Saccharomyces cerevisiae RPT2 (26S proteasome regulatory subunit 4 homolog) [P40327]

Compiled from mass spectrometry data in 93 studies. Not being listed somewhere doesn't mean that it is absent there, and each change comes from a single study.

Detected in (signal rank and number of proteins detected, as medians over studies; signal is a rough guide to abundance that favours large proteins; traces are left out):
• meiotic cells; #310 of 2600 (1 study)
• cultured cells; #510 of 3000 (84 studies, middle half 390 to 600)
• colonies; #800 of 2500 (1 study)

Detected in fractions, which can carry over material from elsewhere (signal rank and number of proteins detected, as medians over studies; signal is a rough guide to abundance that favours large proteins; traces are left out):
• cultured cells, ribosomes; #300 of 1900 (1 study)
• cultured cells, carbonate-washed membranes; #550 of 2900 (1 study)
• cultured cells, soluble fraction; #540 of 2700 (3 studies, 460 to 730)
• cultured cells, insoluble fraction; #620 of 3000 (2 studies, 580 to 670)
• cultured cells, cytosol; #590 of 2600 (1 study)
• cultured cells, nucleus; #690 of 3400 (2 studies, 670 to 700)
• cultured cells, crude membranes; #710 of 3500 (1 study)
• cultured cells, chromatin; #1000 of 4300 (2 studies, 750 to 1300)

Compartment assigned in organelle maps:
• proteasome; yeast cells

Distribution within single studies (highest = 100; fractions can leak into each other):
• fractions of cultured cells: whole 100, carbonate-washed membranes 69, crude membranes 53, ER membranes, Rtn1 immunoisolation 51
• fractions of cultured cells: cytosol 100, 1,000 g pellet 60, 3,000 g pellet 48, 6,000 g pellet 36, down to 78,000 g pellet 24

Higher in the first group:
• Zeocin vs untreated, in wild-type cells, in chromatin fraction of alpha-factor G1-arrested Saccharomyces cerevisiae cells: 1.3× (n=3)
• 8 mM DTT (2 h) vs untreated, in whole-cell homogenate of Saccharomyces cerevisiae (strain SSY122) cells grown in SCD medium: 1.6× (n=3)

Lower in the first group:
• rpn4 deletion vs wild type, both untreated, in wild-type Saccharomyces cerevisiae cells grown in SCD medium: 1.7× (n=4)

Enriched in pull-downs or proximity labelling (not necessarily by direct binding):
• Mcm4-GFP pull-down vs untagged control, both untreated, in GFP-trap pull-downs from Saccharomyces cerevisiae W303 cells: 4× (n=4)
• Mcm4-GFP pull-down vs untagged control, both with MMS, in GFP-trap pull-downs from Saccharomyces cerevisiae W303 cells: 5.7× (n=3)
• Phb2-FLAG pull-down vs untagged wild-type control, LDS elution, in anti-FLAG pull-downs from lysed mitochondria of Saccharomyces cerevisiae: 3.1× (n=3)

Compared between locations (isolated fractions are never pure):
• pellet vs supernatant fraction, unstressed, in high-speed sedimentation fractions of cross-linked lysate of Saccharomyces cerevisiae cells expressing Myc-tagged Tpk3: 2.5× lower (n=3)